Cu(2+) suppressing and bleomycin sensitive protein 1 (CUB1) in Saccharomyces cerevisiae [Q08977]

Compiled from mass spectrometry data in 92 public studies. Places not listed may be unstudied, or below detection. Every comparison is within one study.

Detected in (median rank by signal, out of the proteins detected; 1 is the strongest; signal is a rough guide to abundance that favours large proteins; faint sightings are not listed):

- colonies	no. 340 of 2500 (1 study)
- meiotic cells	no. 390 of 2600 (1 study)
- cultured cells	no. 700 of 3000 (82 studies, middle half 490 to 830)

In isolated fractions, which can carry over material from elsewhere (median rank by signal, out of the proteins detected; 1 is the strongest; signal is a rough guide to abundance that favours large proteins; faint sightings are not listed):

- cultured cells, nucleus	no. 580 of 3300 (1 study)
- cultured cells, vacuoles	no. 490 of 2000 (1 study)
- cultured cells, soluble fraction	no. 590 of 2700 (2 studies, 510 to 670)
- cultured cells, cytosol	no. 580 of 2600 (1 study)
- cultured cells, crude membranes	no. 960 of 3500 (1 study)

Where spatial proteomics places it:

- cytosol	yeast cells

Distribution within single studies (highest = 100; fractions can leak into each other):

- fractions of cultured cells: whole 100, crude membranes 39, carbonate-washed membranes 24, ER membranes, Rtn1 immunoisolation 21
- fractions of cultured cells: 50 kDa filter retentate 100, 100 kDa filter retentate 94, 30 kDa filter retentate 37
- fractions of cultured cells: cytosol 100, 3,000 g pellet 24, 12,000 g pellet 22, 6,000 g pellet 21, down to 78,000 g pellet 1

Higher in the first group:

- tunicamycin (4 h) vs untreated [wild-type Saccharomyces cerevisiae cells grown in SCD medium]: 1.6-fold (n=4)
- 46 °C for 10 min vs 25 °C [soluble fraction of Saccharomyces cerevisiae cultures]: 1.8-fold (n=3)
- 46 °C for 30 min vs 25 °C [soluble fraction of Saccharomyces cerevisiae cultures]: 1.7-fold (n=3)
- Zeocin vs untreated, in wild-type cells [chromatin fraction of alpha-factor G1-arrested Saccharomyces cerevisiae cells]: 1.3-fold (n=3)
- Hsf1 depletion with Msn2/Msn4 deletion vs wild type, at 37 °C for 60 min [Saccharomyces cerevisiae cells]: 2.4-fold (n=3)
- desiccated and rehydrated soluble fraction vs total lysate [clarified lysate of Saccharomyces cerevisiae BY4742 cells from log-phase culture]: 1.9-fold (n=3)
- ethanol vs glucose as carbon source, wild type [Saccharomyces cerevisiae cells]: 2.2-fold (n=4)
- 37 °C vs 23 °C in wild type [mitochondria isolated from Saccharomyces cerevisiae YPH499 cells]: 1.6-fold (n=4)

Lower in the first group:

- 2 h recovery vs YPE growth, wild type [Saccharomyces cerevisiae cells]: 1.7-fold (n=3)

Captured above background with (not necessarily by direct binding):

- GFP-Sgt1 pull-down vs GFP alone, at 30 °C [anti-GFP pull-downs from Saccharomyces cerevisiae cells expressing GFP or GFP-Sgt1]: 2.2-fold (n=4)

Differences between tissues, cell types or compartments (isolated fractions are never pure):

- Elo3-isolated ER membranes vs whole cell lysate [Saccharomyces cerevisiae cells expressing Elo3 bait grown in SCD complete medium]: 2.7-fold lower (n=3)
- Rtn1-isolated ER membranes vs whole cell lysate [Saccharomyces cerevisiae cells expressing Rtn1 bait grown in SCD complete medium]: 2.5-fold lower (n=3)

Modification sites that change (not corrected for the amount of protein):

- S161 phosphorylation (Q08977): 8 days of starvation vs exponential growth, both untreated [Saccharomyces cerevisiae cells grown in SD medium]: 35-fold higher (n=3)
- S293 phosphorylation (Q08977): 8 days of starvation vs exponential growth, both untreated [Saccharomyces cerevisiae cells grown in SD medium]: quantified only in day 8 untreated (n=3)
- S293 phosphorylation (Q08977): heat shock vs exponential growth, both untreated [Saccharomyces cerevisiae cells grown in SD medium]: quantified only in heat shock untreated (n=3)
- S293 phosphorylation (Q08977): nitrogen starvation vs exponential growth, wild type [Saccharomyces cerevisiae wild-type cells grown in synthetic dextrose complete medium]: 1.6-fold higher (n=6)